== ELP6 – Elongator complex protein 6 in Homo sapiens [Q0PNE2] ==

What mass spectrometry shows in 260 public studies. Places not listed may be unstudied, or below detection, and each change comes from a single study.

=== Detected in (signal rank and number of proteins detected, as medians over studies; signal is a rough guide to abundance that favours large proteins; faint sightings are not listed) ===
anterior lens capsule	no. 570 of 5500 (1 study)
HEK293 Flp-In cells	no. 2500 of 8400 (1 study)
AsPC-1 cells	no. 2200 of 6700 (1 study)
MDA-MB-231-LM2 cells	no. 2300 of 5600 (1 study)
OCI-Ly1 cells	no. 2700 of 7900 (1 study)
lymphoma cell lines	no. 3100 of 9100 (1 study)
TEX cells	no. 2700 of 6800 (1 study)
AML cells	no. 2700 of 6600 (1 study)
cervical squamous cell carcinoma cells	no. 2700 of 6300 (1 study)
RPE-1 cells	no. 2400 of 4600 (1 study)
melanoma cells	no. 3100 of 7400 (1 study)
NALM-6 cells	no. 3300 of 8100 (1 study)
MUTZ-3 cells	no. 2400 of 4200 (1 study)
UM-UC-3 cells	no. 2700 of 5200 (1 study)
BLM cells	no. 3300 of 7700 (1 study)
U2OS cells	no. 3400 of 7800 (6 studies, 2700 to 4300)
T47D cells	no. 2900 of 5700 (4 studies, 2200 to 3500)
HCT-15 cells	no. 2900 of 5400 (1 study)
293T cells (Homo sapiens with Severe acute respiratory syndrome coronavirus 2)	no. 3400 of 7600 (1 study)
293T cells	no. 3500 of 7600 (1 study)
T24 cells	no. 3500 of 7700 (2 studies, 3200 to 3800)
mobilized peripheral blood CD34+ cells	no. 3700 of 8300 (1 study)
Kasumi-1 cells	no. 2600 of 4200 (1 study)
MOLT-4 cells	no. 3100 of 6100 (1 study)
A549 cells (Homo sapiens with Simian adenovirus Y25 with Severe acute respiratory syndrome coronavirus 2)	no. 3200 of 6400 (1 study)
MV4-11 cells	no. 3600 of 7400 (3 studies, 2500 to 4100)
U937 cells	no. 3400 of 6400 (3 studies, 3300 to 4100)
Huh7 cells (Homo sapiens with Severe acute respiratory syndrome coronavirus 2)	no. 3700 of 7600 (1 study)
T2 cells	no. 2900 of 4700 (1 study)
A375 cells	no. 3600 of 7100 (4 studies, 2700 to 4200)
soleus muscle	no. 3300 of 5800 (1 study)
K562 cells	no. 3600 of 6900 (15 studies, middle half 3200 to 4200)
LM2 cells	no. 3700 of 7400 (1 study)
BT-549 cells	no. 3300 of 5900 (2 studies, 2500 to 4100)
U1 cells (Homo sapiens with Human immunodeficiency virus 1)	no. 3500 of 6400 (1 study)
LS1034 cells	no. 3900 of 7900 (1 study)
A2780 cells	no. 3800 of 7300 (1 study)
Hs 578T cells	no. 3300 of 5500 (1 study)
JeKo-1 cells	no. 3300 of 5500 (1 study)
Huh7 cells	no. 4100 of 8700 (4 studies, 3300 to 6300)
PSN1 cells	no. 4200 of 8900 (1 study)
KM12L4a cells	no. 3300 of 5600 (1 study)
SW620 cells	no. 3600 of 6700 (2 studies, 2800 to 4400)
DLD-1 cells	no. 4200 of 8900 (3 studies, 3300 to 4900)
CD4+CCR6+ T cells	no. 3200 of 5000 (1 study)
MDA-MB-231 cells	no. 3600 of 6500 (12 studies, middle half 3100 to 4100)
iPSC-derived retinal pigment epithelium	no. 3900 of 7600 (1 study)
iPSC-derived cardiac cells	no. 3700 of 6800 (1 study)
HCT116 cells	no. 3800 of 7200 (13 studies, middle half 3200 to 4800)
mesangial cells	no. 3800 of 6800 (1 study)
HEK293 cells	no. 4100 of 8200 (14 studies, middle half 3800 to 4900)
pancreatic cancer cells	no. 3800 of 7000 (2 studies, 3300 to 4400)
trophectoderm-like cells	no. 4300 of 8600 (1 study)
SK-MEL-147 cells	no. 4100 of 8000 (1 study)
HMy2.C1R cells	no. 4000 of 7700 (1 study)
SK-N-BE(2) cells	no. 4000 of 7600 (1 study)
AC16 cells	no. 3700 of 6500 (2 studies, 3200 to 4200)
A431 cells	no. 4100 of 7900 (1 study)
Jurkat cells	no. 4000 of 7500 (9 studies, middle half 3500 to 4500)
DU145 cells	no. 3700 of 6200 (2 studies, 3300 to 4000)
NCI-H1975 cells	no. 4200 of 7900 (1 study)
A673 cells	no. 3800 of 6300 (1 study)
jejunal enteroids	no. 3900 of 6700 (1 study)
HT-1080 cells	no. 4400 of 8500 (2 studies, 3800 to 5000)
SNU-C5 cells (Homo sapiens with Escherichia coli)	no. 4500 of 9100 (1 study)
HEK293T cells	no. 4100 of 7400 (13 studies, middle half 3400 to 4400)
SNU-C5 cells	no. 4300 of 8000 (1 study)
MIA PaCa-2 cells	no. 4000 of 6900 (4 studies, 3800 to 5200)
liver	no. 3900 of 6600 (2 studies, 3000 to 4800)
RC-K8 cells	no. 4300 of 7800 (1 study)
LPS141 cells	no. 3900 of 6600 (1 study)
SH-SY5Y cells	no. 4600 of 9000 (6 studies, 4200 to 5700)
prostate cancer organoids	no. 4100 of 7100 (1 study)
breast tumor	no. 4000 of 6700 (1 study)
telencephalic organoids	no. 3700 of 5900 (1 study)
OVCAR-8 cells	no. 3900 of 6300 (2 studies, 3500 to 4200)
adrenal gland	no. 4100 of 6900 (2 studies, 3100 to 5000)
BT-474 cells	no. 3700 of 5600 (3 studies, 2600 to 4600)
SW480 cells	no. 4300 of 7700 (4 studies, 3000 to 4700)
H460 cells	no. 4000 of 6500 (1 study)
SUM159PT cells	no. 3700 of 5600 (3 studies, 3200 to 4000)
LX-2 cells	no. 4200 of 7300 (2 studies, 3700 to 4700)
SK-BR-3 cells	no. 3700 of 5600 (1 study)
craniopharyngioma	no. 3600 of 5300 (1 study)
hTERT RPE-1 cells	no. 4400 of 7800 (2 studies, 4100 to 4800)
MCF-7 cells	no. 4400 of 7600 (6 studies, 3400 to 4900)
THP-1 cells	no. 4000 of 6200 (2 studies, 3700 to 4200)
NCI-H2030 cells	no. 4500 of 7900 (1 study)
microglia	no. 4300 of 7200 (1 study)
prefrontal cortex	no. 4700 of 8500 (1 study)
MCF10A cells	no. 4400 of 7300 (4 studies, 3500 to 5400)
leukemic stem/progenitor cells	no. 4500 of 7800 (1 study)
HFFF2 cells (Homo sapiens with Human betaherpesvirus 5)	no. 4200 of 6800 (1 study)
bone marrow mesenchymal stem cells	no. 4300 of 7100 (1 study)
GP2d cells	no. 4000 of 6200 (1 study)
IMR-90 cells	no. 4500 of 7500 (1 study)
iPSC-derived dopaminergic neurons	no. 4800 of 8800 (1 study)
colorectal cancer organoids	no. 4100 of 6300 (2 studies, 4000 to 4200)
JJN-3 cells	no. 4800 of 8400 (1 study)
LNCaP AI cells	no. 4300 of 6700 (1 study)
glioblastoma cells	no. 4900 of 8700 (2 studies, 4000 to 5800)
HUVEC-CS cells	no. 4100 of 5900 (1 study)
skin organoid epidermis	no. 4400 of 7100 (1 study)
KM12SM cells	no. 4300 of 6700 (1 study)
A549 cells	no. 4700 of 7900 (9 studies, middle half 3700 to 4800)
iPSC-derived neuronal cells	no. 4600 of 7600 (1 study)
MDA-MB-468 cells	no. 4300 of 6700 (3 studies, 3800 to 7400)
COR-L24 cells	no. 4900 of 8500 (1 study)
Huh7 cells (Homo sapiens with SARS coronavirus)	no. 4300 of 6500 (1 study)
PANC-1 cells	no. 4900 of 8600 (1 study)
SW1463 cells	no. 5000 of 8600 (1 study)
glioma stem cells	no. 5000 of 8500 (2 studies, 3800 to 6100)
Ramos cells	no. 4400 of 6700 (2 studies, 4300 to 4600)
PC-3 cells	no. 5200 of 9000 (1 study)
fibroblasts	no. 4800 of 7600 (1 study)
OV81.2 cells	no. 4600 of 7200 (1 study)
giant cell tumor of bone cells	no. 4600 of 7000 (1 study)
induced pluripotent stem cells	no. 4900 of 8000 (6 studies, 4700 to 5500)
kidney tubular epithelial cells	no. 5300 of 9200 (1 study)
cholangiocytes	no. 4800 of 7500 (1 study)
MEL202 R625G-DEG cells	no. 4900 of 7900 (1 study)
osteosarcoma cells	no. 4700 of 7100 (1 study)
DAOY cells	no. 4600 of 7000 (1 study)
THP-1 macrophages (Homo sapiens with Vaccinia virus)	no. 4700 of 7200 (1 study)
LS180 cells	no. 5800 of 11000 (1 study)
THP-1 macrophages	no. 4700 of 7100 (1 study)
NCI-H1568 cells	no. 4700 of 7200 (1 study)
embryoid bodies	no. 5400 of 9500 (1 study)
HAP1 cells	no. 5300 of 9000 (2 studies, 5000 to 5600)
MFM223 and MDA-MB-231 cells	no. 4600 of 6900 (1 study)
HFFF2 cells	no. 4600 of 6700 (1 study)
Huh7 cells (Homo sapiens with MERS coronavirus)	no. 4600 of 6900 (1 study)
Flp-In 293 cells	no. 4900 of 7700 (1 study)
SK-MEL-2 cells	no. 5000 of 8000 (1 study)
kidney tubulointerstitium	no. 4600 of 6800 (1 study)
SaOS-2 cells	no. 4700 of 7000 (1 study)
Ishikawa cells	no. 4600 of 6800 (1 study)
synovial membrane	no. 4700 of 7000 (1 study)
KCNR cells	no. 5300 of 8700 (1 study)
osteoblasts	no. 4700 of 7100 (1 study)
NCI-H660 cells	no. 5500 of 9500 (1 study)
LNCaP cells	no. 5000 of 7800 (2 studies, 4500 to 5500)
liver sinusoidal endothelial cells	no. 4700 of 6800 (1 study)
MAST109 cells	no. 5300 of 8700 (1 study)
SEM cells	no. 5100 of 8100 (1 study)
iPSC-derived cardiomyocytes	no. 5400 of 8800 (2 studies, 3800 to 6900)
articular chondrocytes	no. 4900 of 7200 (1 study)
white matter	no. 4800 of 6900 (1 study)
MM.1S cells	no. 5000 of 7600 (2 studies, 4800 to 5200)
T-REx-293 cells	no. 5400 of 8900 (1 study)
QBI-293 cells	no. 4800 of 7000 (1 study)
Mast97 cells	no. 5400 of 8700 (1 study)
MCF7 and T47D cells	no. 5000 of 7400 (1 study)
D283 Med cells	no. 5700 of 9600 (1 study)
iPSC-derived neural cells	no. 5300 of 8300 (1 study)
Calu-3 cells (Homo sapiens with Severe acute respiratory syndrome coronavirus 2)	no. 5000 of 7400 (1 study)
cultured cancer cells	no. 5400 of 8300 (1 study)
iPSC-derived macrophages	no. 5600 of 9100 (1 study)
embryonic stem cells	no. 5600 of 9000 (3 studies, 4700 to 6000)
RKO cells	no. 5100 of 7400 (1 study)
valve interstitial cells	no. 5200 of 7600 (1 study)
endothelial colony forming cells	no. 5400 of 8300 (1 study)
lung	no. 5900 of 9800 (2 studies, 5500 to 6400)
BT-20 cells	no. 5400 of 8100 (1 study)
prostate cancer cells	no. 5900 of 9600 (1 study)
mammary xenograft tumor (Homo sapiens with Mus musculus)	no. 5500 of 8100 (1 study)
A549 cells (Homo sapiens with Influenza A virus)	no. 5800 of 8800 (2 studies, 5700 to 5900)
HepG2 cells	no. 5600 of 8200 (3 studies, 5400 to 5800)
lentoid bodies	no. 5800 of 8700 (1 study)
1321N1 cells	no. 6600 of 11000 (1 study)
NCI-H929 cells	no. 5900 of 8500 (1 study)
foreskin fibroblasts	no. 6100 of 9000 (1 study)
SK-MEL-28 cells	no. 7400 of 11000 (1 study)

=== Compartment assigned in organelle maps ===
actin cytoskeleton, cytosol	HEK293 cells
cytosol	HEK293 cells

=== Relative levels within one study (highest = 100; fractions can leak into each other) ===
T47D cells 100, CAL-51 cells 75, BT-20 cells 75, HCC1143 cells 71, down to HCC38 cells 52
MDA-MB-231 cells 100, HCC1599 cells 81, MDA-MB-453 cells 76, HCC2157 cells 74, down to HCC1937 cells 45
Jurkat cells 100, HEK293T cells 96, SK-N-AS cells 55, CAL-33 cells 46
BLM cells 100, K562 cells 99, Jurkat cells 92, LPS141 cells 77, down to SK-MEL-2 cells 41
AsPC-1 cells 100, PANC-1 cells 25, MIA PaCa-2 cells 25, Panc 10.05 cells 11, down to HPAC cells 4

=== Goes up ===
22Rv1 prostate cancer cells vs benign RWPE-1 cells, both in MEM, in human 22Rv1 prostate cancer cells vs human RWPE-1 benign prostate epithelial cells: 2× (n=3)
SARS-CoV-2 infection (24 h) vs mock, in human Calu-3 cells: 1.7× (n=3)
iPSC 201B7 vs parental dermal fibroblasts, in human induced pluripotent stem cells 201B7 vs human dermal fibroblasts HDF1388 in culture: 1.7× (n=3)
passage 0 vs day 17 of differentiation, in human induced pluripotent stem cells differentiated into keratinocytes in culture: 1.5× (n=5)
chronic BRAF-inhibitor resistant vs parental, both DMSO-treated, in human K029A melanoma cells: 1.5× (n=3)
imatinib-resistant ImR vs parental K562, both drug-free, in human K562 chronic myeloid leukemia cells and their imatinib-resistant derivative ImR: 1.5× (n=4)
PC3 prostate cancer cells vs benign RWPE-1 cells, both in MEM, in human PC3 prostate cancer cells vs human RWPE-1 benign prostate epithelial cells: 1.7× (n=3)
palbociclib alone (enlarged) vs palbociclib plus Torin1 for 6 days, in human RPE1 cells arrested in G1 with palbociclib: 2× (n=3)
enlarged cells vs contact-inhibited cells, both in palbociclib for 6 days, in human RPE1 cells arrested in G1 with palbociclib: 1.4× (n=3)
differentiated vs undifferentiated, wild type, in human SH-SY5Y neuroblastoma cells: 1.7× (n=3)
type B3 thymoma vs type A thymoma, in human thymus tissue: quantified only in thymoma B3 (n=5)
2% DMSO vs N2B27 medium without DMSO, in human naive pluripotent stem cells differentiated in 2D culture toward trophectoderm: 1.7×

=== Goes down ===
STBD1 siRNA knockdown vs control siRNA, in human clear cell renal cell carcinoma (ccRCC) cell line cells: 2.1× (n=3)
covalent PIN1 inhibitor CL71 vs DMSO, in cultured human cells: 1.3× (n=2)
embryoid body differentiation vs undifferentiated stem cells, in embryoid bodies differentiated from human HS980 embryonic stem cells vs human HS980 embryonic stem cells: 1.4× (n=3)
invasive carcinoma vs FOXJ1-negative epithelium, in laser-microdissected epithelial cells from human fallopian tube lesions and high-grade serous carcinoma: 1.7× (n=6)
DMAC1 knockout vs wild type, in human HEK293T cells: 1.8× (n=3)
narciclasine (24 h) vs DMSO, in human HMC3 microglial cells: 2.5× (n=3)
Torin2 (24 h) vs DMSO, in human HMC3 microglial cells: 1.8× (n=3)
Inflachromene (5 days) vs untreated, in proliferative early-passage human IMR90 lung fibroblasts: 2.1× (n=3)
day 17 of differentiation vs day 0, in human induced pluripotent stem cells differentiated into keratinocytes in culture: 1.7× (n=5)
day 7 of neuronal differentiation vs undifferentiated iPSCs, in human KOLF2.1J iPSCs differentiated into neurons in culture: 6.1× (n=5)
day 10 of neuronal differentiation vs undifferentiated iPSCs, in human KOLF2.1J iPSCs differentiated into neurons in culture: 2.7× (n=5)
day 14 of neuronal differentiation vs undifferentiated iPSCs, in human KOLF2.1J iPSCs differentiated into neurons in culture: 2.7× (n=5)
day 21 of neuronal differentiation vs undifferentiated iPSCs, in human KOLF2.1J iPSCs differentiated into neurons in culture: 2.2× (n=5)
day 28 of neuronal differentiation vs undifferentiated iPSCs, in human KOLF2.1J iPSCs differentiated into neurons in culture: 1.7× (n=5)
HSV-1 (MOI 1, 5 days) vs mock infection, in human iPSC-derived (KOLF2.1J) neurons differentiated for 21 days: 1.9× (n=3)
day 7 of differentiation vs day 0 iPSCs, in human Ff-I01 iPSCs differentiated into hepatocyte-like cells in 2D culture: 1.7× (n=3)
day 9 of differentiation vs day 0 iPSCs, in human Ff-I01 iPSCs differentiated into hepatocyte-like cells in 2D culture: 1.8× (n=3)
day 11 of differentiation vs day 0 iPSCs, in human Ff-I01 iPSCs differentiated into hepatocyte-like cells in 2D culture: 2.3× (n=3)
day 13 of differentiation vs day 0 iPSCs, in human Ff-I01 iPSCs differentiated into hepatocyte-like cells in 2D culture: 2.7× (n=3); this study has 2 more such comparisons
apical-out suspension culture vs Matrigel culture, both in differentiation medium for 6 days, in human jejunal enteroids derived from adult stem cells: 3.2× (n=4)
10 nM R1881 vs ethanol vehicle, in human LNCaP cells grown in charcoal-stripped serum medium: 1.5× (n=3)
tamoxifen-resistant (TAMR) vs parental, both serum-starved and unstimulated, in human MCF7 breast cancer cells: 1.6× (n=3)
palbociclib (7 days) vs DMSO, in serum-containing medium, in human MDA-MB-231 breast cancer cells: 1.3× (n=2)
palbociclib (7 days) vs DMSO, serum-free medium for the last 24 h, in human MDA-MB-231 breast cancer cells: 1.3× (n=3)
500 nM brequinar (7 days) vs DMSO, in human PaTu-8902 pancreatic cancer cells: 1.7× (n=3)
5 uM brequinar (7 days) vs DMSO, in human PaTu-8902 pancreatic cancer cells: 1.9× (n=3)
5 uM brequinar (24 h) vs DMSO, in human PaTu-8988T pancreatic cancer cells: 1.5× (n=3)
CTCF degradation by IAA (24 h) vs untreated, in human SEM B-cell acute lymphoblastic leukemia cells carrying an auxin-inducible degron on CTCF: 1.4× (n=3)
CTCF degradation by IAA (48 h) vs untreated, in human SEM B-cell acute lymphoblastic leukemia cells carrying an auxin-inducible degron on CTCF: 1.6× (n=3)
temozolomide for 6 days vs untreated, in human U251 glioblastoma cells under continuous temozolomide treatment: 1.6× (n=5)
reconditioning with whole blood vs decellularized, in tissue-engineered human veins: 1.5× (n=15)

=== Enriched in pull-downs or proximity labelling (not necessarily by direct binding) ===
BirA*-FLAG-HDLBP induced (doxycycline) vs uninduced, both with biotin, in streptavidin pull-downs of biotinylated proteins from human HEK293 Flp-In T-REx cells carrying BirA*-FLAG-HDLBP: quantified only in HDLBP BioID (n=2)
HA-miniTurboID-DPP9 pull-down vs DPP9 knockout cells without bait, in streptavidin pull-downs of biotinylated proteins from human HEK293 DPP9 knockout Flp-In T-REx cells: quantified only in mTB-DPP9 bait (n=3)
HA-miniTurboID-DPP9 S730A pull-down vs cells without bait, both with thapsigargin, in streptavidin pull-downs of biotinylated proteins from human HEK293 DPP9 knockout Flp-In T-REx cells: quantified only in mTB-DPP9 S730A bait (n=2)
BirA*-LSD1 pull-down vs BirA*-NLS, in streptavidin pull-downs from human HEK293T cells transiently expressing BirA* fusion proteins: quantified only in LSD1 bait (n=3)
HDAC1-BirA* pull-down vs BirA*-NLS, in streptavidin pull-downs from human HEK293T cells transiently expressing BirA* fusion proteins: quantified only in HDAC1 bait (n=3)
PSMA4-BirA* pull-down vs BirA* alone, in streptavidin pull-downs from human HEK293T (Flp-In T-REx 293) cells with tetracycline-induced expression of the biotin ligase BirA*, grown with biotin: 2.8× (n=4)
PSMC2-BirA* pull-down vs BirA* alone, in streptavidin pull-downs from human HEK293T (Flp-In T-REx 293) cells with tetracycline-induced expression of the biotin ligase BirA*, grown with biotin: 4.5× (n=4)
DeltaPX-Tks5-BirA* pull-down vs BirA* alone pull-down, in avidin pull-downs of biotinylated proteins from human MDA-MB-231 breast cancer cells stably expressing BirA* fusions, grown on gelatin with biotin: 3.5× (n=2)

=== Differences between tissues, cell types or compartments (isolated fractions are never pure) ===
nucleus vs cytosol, resting cells, in Homo sapiens CD4+ T cells: 5.1× lower (n=3)
membrane/organelle fraction vs cytosol, resting cells, in Homo sapiens CD4+ T cells: 3× lower (n=3)